# Rattus norvegicus Glia maturation factor gamma (Gmfg)

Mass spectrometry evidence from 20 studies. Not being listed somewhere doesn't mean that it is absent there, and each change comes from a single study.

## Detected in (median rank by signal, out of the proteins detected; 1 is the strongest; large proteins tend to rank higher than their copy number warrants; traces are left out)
- spleen  rank 350 of 2600 (1 study)
- thymus  rank 910 of 3800 (1 study)
- lung  rank 1400 of 6400 (2 studies, 880 to 2000)
- glomerulus  rank 1900 of 6200 (1 study)
- testis  rank 1600 of 3000 (4 studies, 1300 to 3100)
- liver  rank 2400 of 4100 (3 studies, 1500 to 2500)
- spinal cord  rank 3700 of 7100 (1 study)
- cardiomyocytes  rank 2800 of 4000 (1 study)
- left atrium  rank 3300 of 5600 (1 study)
- NR8383 cells  rank 3500 of 6000 (1 study)
- right atrium  rank 3500 of 5700 (1 study)
- neurointermediate lobe of pituitary  rank 4200 of 7000 (1 study)
- kidney tubules  rank 3900 of 5900 (1 study)
- left ventricle  rank 3700 of 5400 (1 study)
- kidney  rank 4600 of 7300 (3 studies, 1900 to 4700)

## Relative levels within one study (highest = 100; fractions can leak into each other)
- spleen 100, lung 30, testis 16, liver 11, down to kidney 6

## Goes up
- right cerebral cortex of adult rats; MCAO with 7 days reperfusion vs sham: 2.1x (n=4)
- right cerebral cortex of adult rats; MCAO with 14 days reperfusion vs sham: 1.7x (n=4)
- left ventricular myocardium of adult male Sprague-Dawley rats; 4 h after 13.5 min ischemia-reperfusion vs early time point, without preconditioning: 2x (n=8)
- hippocampus of young (1.5-month-old) male rats; NHE6 knockout vs wild type: 1.7x (n=7)
- hippocampus of 8.5-month-old male rats; NHE6 knockout vs wild type: 1.4x (n=7)
- lung tissue of rats; 3 h after oleic acid vs before treatment: 1.6x (n=3)
- lung tissue of rats; 6 h after oleic acid vs before treatment: 1.8x (n=3)
- neonatal rat ventricular myocytes in culture; Tbx18 transduction vs GFP transduction: 1.9x (n=5)

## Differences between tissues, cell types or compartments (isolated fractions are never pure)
- femoral bone tissue of rats; defect callus with scaffold vs contralateral bone, diabetic rats, 21 days: 1.5x lower (n=4)
- Rattus norvegicus; kidney vs lung: 4.3x lower (n=8, technical repeats)
- Rattus norvegicus; tubules vs glomeruli, after ex vivo perifusion: 6.2x lower (n=3)
- Rattus norvegicus; leg muscle vs kidney: 2.5x higher (n=4)